**APZ42_027416 (26S proteasome regulatory subunit RPN11) in Daphnia magna**

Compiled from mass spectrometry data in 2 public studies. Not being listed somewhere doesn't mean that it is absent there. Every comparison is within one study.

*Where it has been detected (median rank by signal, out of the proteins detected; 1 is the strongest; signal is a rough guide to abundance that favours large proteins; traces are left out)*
- whole body: #630 of 4400 (1 study)
- gut: #800 of 5000 (1 study)
- whole organism: #1000 of 2300 (1 study)